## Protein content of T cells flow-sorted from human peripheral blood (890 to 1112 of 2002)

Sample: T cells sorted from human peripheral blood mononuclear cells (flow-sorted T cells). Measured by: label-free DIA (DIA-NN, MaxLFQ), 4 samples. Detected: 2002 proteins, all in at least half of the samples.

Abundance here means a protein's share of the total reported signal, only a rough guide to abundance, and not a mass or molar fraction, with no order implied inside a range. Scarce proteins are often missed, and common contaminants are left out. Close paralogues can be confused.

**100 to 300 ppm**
* ACP1, Low molecular weight phosphotyrosine protein phosphatase
* AIP, AH receptor-interacting protein
* ALDOC, Fructose-bisphosphate aldolase C
* ARHGAP4, Rho GTPase-activating protein 4
* ARHGEF6, Rho guanine nucleotide exchange factor 6
* ATP2A3, Sarcoplasmic/endoplasmic reticulum calcium ATPase 3
* ATP5MG, ATP synthase F(0) complex subunit g, mitochondrial
* ATP5PD, ATP synthase peripheral stalk subunit d, mitochondrial
* BCLAF1, Bcl-2-associated transcription factor 1
* BIN1, Myc box-dependent-interacting protein 1
* BTF3, Transcription factor BTF3
* C19orf53, Leydig cell tumor 10 kDa protein homolog
* CAMK2D, Calcium/calmodulin-dependent protein kinase type II subunit delta
* CAPN2, Calpain-2 catalytic subunit
* CARS1, Cysteine--tRNA ligase, cytoplasmic
* CMAS, N-acylneuraminate cytidylyltransferase
* COPS2, COP9 signalosome complex subunit 2
* CPNE3, Copine-3
* CYB5B, Cytochrome b5 type B
* DARS1, Aspartate--tRNA ligase, cytoplasmic
* DCXR, L-xylulose reductase
* DEF6, Differentially expressed in FDCP 6 homolog
* DHX15, ATP-dependent RNA helicase DHX15
* DNAJA2, DnaJ homolog subfamily A member 2
* DPP3, Dipeptidyl peptidase 3
* DPP4, Dipeptidyl peptidase 4
* DSTN, Destrin
* EIF3D, Eukaryotic translation initiation factor 3 subunit D
* EIF3E, Eukaryotic translation initiation factor 3 subunit E
* EIF3F, Eukaryotic translation initiation factor 3 subunit F
* EIF3K, Eukaryotic translation initiation factor 3 subunit K
* EML2, Echinoderm microtubule-associated protein-like 2
* EPB41, Protein 4.1
* ERO1A, ERO1-like protein alpha
* FAM107B, Protein FAM107B
* FDPS, Farnesyl pyrophosphate synthase
* FLNB, Filamin-B
* GBP2, Guanylate-binding protein 2
* GOT1, Aspartate aminotransferase, cytoplasmic
* HPRT1, Hypoxanthine-guanine phosphoribosyltransferase
* HSPA4, Heat shock 70 kDa protein 4
* HYOU1, Hypoxia up-regulated protein 1
* IKZF1, DNA-binding protein Ikaros
* IMPDH2, Inosine-5'-monophosphate dehydrogenase 2
* INPP5D, Phosphatidylinositol 3,4,5-trisphosphate 5-phosphatase 1
* IQGAP2, Ras GTPase-activating-like protein IQGAP2
* ITGAL, Integrin alpha-L
* ITGAM, Integrin alpha-M
* LAP3, Cytosol aminopeptidase
* LPXN, Leupaxin
* M6PR, Cation-dependent mannose-6-phosphate receptor
* MBOAT7, Membrane-bound acylglycerophosphatidylinositol O-acyltransferase MBOAT7
* MTAP, S-methyl-5'-thioadenosine phosphorylase
* NAGK, N-acetyl-D-glucosamine kinase
* NDUFV1, NADH dehydrogenase [ubiquinone] flavoprotein 1, mitochondrial
* NSF, Vesicle-fusing ATPase
* OSGEP, tRNA N6-adenosine threonylcarbamoyltransferase
* OXCT1, Succinyl-CoA:3-ketoacid coenzyme A transferase 1, mitochondrial
* PABPC1, Polyadenylate-binding protein 1
* PABPN1, Polyadenylate-binding protein 2
* PPAT, Amidophosphoribosyltransferase
* PPP1R2, Protein phosphatase inhibitor 2
* PRKAR2A, cAMP-dependent protein kinase type II-alpha regulatory subunit
* PRMT5, Protein arginine N-methyltransferase 5
* PRPS1, Ribose-phosphate pyrophosphokinase 1
* PSMB3, Proteasome subunit beta type-3
* PSMC4, 26S proteasome regulatory subunit 6B
* PSMC5, 26S proteasome regulatory subunit 8
* PSMC6, 26S proteasome regulatory subunit 10B
* PSMD14, 26S proteasome non-ATPase regulatory subunit 14
* PSMD3, 26S proteasome non-ATPase regulatory subunit 3
* RAB33B, Ras-related protein Rab-33B
* RAB35, Ras-related protein Rab-35
* RAD23A, UV excision repair protein RAD23 homolog A
* RASAL3, RAS protein activator like-3
* RBM17, Splicing factor 45
* RNPS1, RNA-binding protein with serine-rich domain 1
* RPL21, Large ribosomal subunit protein eL21
* RTRAF, RNA transcription, translation and transport factor protein
* S100A14, Protein S100-A14
* SART3, Spliceosome associated factor 3, U4/U6 recycling protein
* SEC61A1, Protein transport protein Sec61 subunit alpha isoform 1
* SELENOH, Selenoprotein H
* SERPINB2, Plasminogen activator inhibitor 2
* SERPINB7, Serpin B7
* SH3BGRL, Adapter SH3BGRL
* SLC25A11, Mitochondrial 2-oxoglutarate/malate carrier protein
* SMARCA5, SWI/SNF-related matrix-associated actin-dependent regulator of chromatin subfamily A member 5
* SYNGR2, Synaptogyrin-2
* TCOF1, Treacle protein
* U2AF2, Splicing factor U2AF 65 kDa subunit
* UBA6, Ubiquitin-like modifier-activating enzyme 6
* UBQLN2, Ubiquilin-2
* UPF1, Regulator of nonsense transcripts 1
* USP7, Ubiquitin carboxyl-terminal hydrolase 7
* ZC3HAV1, Zinc finger CCCH-type antiviral protein 1
* ZNF512, Zinc finger protein 512

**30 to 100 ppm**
* AARS1, Alanine--tRNA ligase, cytoplasmic
* ABCE1, ATP-binding cassette sub-family E member 1
* ABCF1, ATP-binding cassette sub-family F member 1
* ABLIM1, Actin-binding LIM protein 1
* ABRAXAS2, BRISC complex subunit Abraxas 2
* ADSS2, Adenylosuccinate synthetase isozyme 2
* AIMP1, Aminoacyl tRNA synthase complex-interacting multifunctional protein 1
* AKR1A1, Aldo-keto reductase family 1 member A1
* AKR7A2, Aflatoxin B1 aldehyde reductase member 2
* ALYREF, THO complex subunit 4
* ANXA4, Annexin A4
* APOD, Apolipoprotein D
* ARHGAP1, Rho GTPase-activating protein 1
* CDKN2AIP, CDKN2A-interacting protein
* CIAPIN1, Anamorsin
* CIRBP, Cold-inducible RNA-binding protein
* CNPY2, Protein canopy homolog 2
* CNPY3, Protein canopy homolog 3
* COPG1, Coatomer subunit gamma-1
* COPS4, COP9 signalosome complex subunit 4
* COPS5, COP9 signalosome complex subunit 5
* COX5B, Cytochrome c oxidase subunit 5B, mitochondrial
* COX6C, Cytochrome c oxidase subunit 6C
* CPSF7, Cleavage and polyadenylation specificity factor subunit 7
* CPT1A, Carnitine O-palmitoyltransferase 1, liver isoform
* CREB1, Cyclic AMP-responsive element-binding protein 1
* CST6, Cystatin-M
* CTSC, Dipeptidyl peptidase 1
* CYB5R3, NADH-cytochrome b5 reductase 3
* DCTN2, Dynactin subunit 2
* DDX24, ATP-dependent RNA helicase DDX24
* DDX6, Probable ATP-dependent RNA helicase DDX6
* DKC1, H/ACA ribonucleoprotein complex subunit DKC1
* DOCK8, Dedicator of cytokinesis protein 8
* DPYD, Dihydropyrimidine dehydrogenase [NADP(+)]
* ECHDC1, Ethylmalonyl-CoA decarboxylase
* EIF2S2, Eukaryotic translation initiation factor 2 subunit 2
* ENOPH1, Enolase-phosphatase E1
* ESYT2, Extended synaptotagmin-2
* FLOT2, Flotillin-2
* FUBP3, Far upstream element-binding protein 3
* G3BP1, Ras GTPase-activating protein-binding protein 1
* GLYR1, Cytokine-like nuclear factor N-PAC
* GM2A, Ganglioside GM2 activator
* GNPDA1, Glucosamine-6-phosphate deaminase 1
* GRHPR, Glyoxylate reductase/hydroxypyruvate reductase
* GRK2, Beta-adrenergic receptor kinase 1
* GSDMD, Gasdermin-D
* GSPT1, Eukaryotic peptide chain release factor GTP-binding subunit ERF3A
* GSS, Glutathione synthetase
* HAL, Histidine ammonia-lyase
* HEBP1, Heme-binding protein 1
* LHPP, Phospholysine phosphohistidine inorganic pyrophosphate phosphatase
* LIMD2, LIM domain-containing protein 2
* LSM6, U6 snRNA-associated Sm-like protein LSm6
* LYPLA2, Acyl-protein thioesterase 2
* MARS1, Methionine--tRNA ligase, cytoplasmic
* MTA2, Metastasis-associated protein MTA2
* MYO1F, Unconventional myosin-If
* NAE1, NEDD8-activating enzyme E1 regulatory subunit
* NAPA, Alpha-soluble NSF attachment protein
* NDRG1, Protein NDRG1
* NDUFS3, NADH dehydrogenase [ubiquinone] iron-sulfur protein 3, mitochondrial
* NELFB, Negative elongation factor B
* NQO2, Ribosyldihydronicotinamide dehydrogenase [quinone]
* NUDT21, Cleavage and polyadenylation specificity factor subunit 5
* NUTF2, Nuclear transport factor 2
* OLA1, Obg-like ATPase 1
* OPA1, Dynamin-like GTPase OPA1, mitochondrial
* OSTF1, Osteoclast-stimulating factor 1
* PACSIN2, Protein kinase C and casein kinase substrate in neurons protein 2
* PAICS, Bifunctional phosphoribosylaminoimidazole carboxylase/phosphoribosylaminoimidazole succinocarboxamide synthetase
* PBDC1, Protein PBDC1
* PDHA1, Pyruvate dehydrogenase E1 component subunit alpha, somatic form, mitochondrial
* PLIN3, Perilipin-3
* PLPBP, Pyridoxal phosphate homeostasis protein
* PPA1, Inorganic pyrophosphatase
* PPM1F, Protein phosphatase 1F
* PPP1CB, Serine/threonine-protein phosphatase PP1-beta catalytic subunit
* PPT1, Palmitoyl-protein thioesterase 1
* PSMB7, Proteasome subunit beta type-7
* PSMC3, 26S proteasome regulatory subunit 6A
* PSMD8, 26S proteasome non-ATPase regulatory subunit 8
* PUF60, Poly(U)-binding-splicing factor PUF60
* QDPR, Dihydropteridine reductase
* RAB2A, Ras-related protein Rab-2A
* RAB5A, Ras-related protein Rab-5A
* RANGAP1, Ran GTPase-activating protein 1
* RASSF2, Ras association domain-containing protein 2
* RBM39, RNA-binding protein 39
* REEP5, Receptor expression-enhancing protein 5
* RGS19, Regulator of G-protein signaling 19
* RIPOR2, Rho family-interacting cell polarization regulator 2
* RPS17, Small ribosomal subunit protein eS17
* RTCA, RNA 3'-terminal phosphate cyclase
* SEC24C, Protein transport protein Sec24C
* SEMG1, Semenogelin-1
* SEPTIN2, Septin-2
* SERPINB10, Serpin B10
* SH3GLB1, Endophilin-B1
* SKP1, S-phase kinase-associated protein 1
* SLC25A12, Electrogenic aspartate/glutamate antiporter SLC25A12, mitochondrial
* SLC25A20, Mitochondrial carnitine/acylcarnitine carrier protein
* SMARCC2, SWI/SNF complex subunit SMARCC2
* SMARCD2, SWI/SNF-related matrix-associated actin-dependent regulator of chromatin subfamily D member 2
* SMU1, WD40 repeat-containing protein SMU1
* SNRPD2, Small nuclear ribonucleoprotein Sm D2
* SRRM2, Serine/arginine repetitive matrix protein 2
* STK24, Serine/threonine-protein kinase 24
* STT3A, Dolichyl-diphosphooligosaccharide--protein glycosyltransferase subunit STT3A
* SUCLG1, Succinate--CoA ligase [ADP/GDP-forming] subunit alpha, mitochondrial
* SUPT16H, FACT complex subunit SPT16
* TAP2, Antigen peptide transporter 2
* THRAP3, Thyroid hormone receptor-associated protein 3
* TKFC, Triokinase/FMN cyclase
* TMED10, Transmembrane emp24 domain-containing protein 10
* TMSB4X, Thymosin beta-4
* TOMM70, Mitochondrial import receptor subunit TOM70
* TPP2, Tripeptidyl-peptidase 2
* UCHL5, Ubiquitin carboxyl-terminal hydrolase isozyme L5
* VAMP3, Vesicle-associated membrane protein 3
* VAPA, Vesicle-associated membrane protein-associated protein A
* VARS1, Valine--tRNA ligase
* VPS25, Vacuolar protein-sorting-associated protein 25
* VTA1, Vacuolar protein sorting-associated protein VTA1 homolog
* WDR43, WD repeat-containing protein 43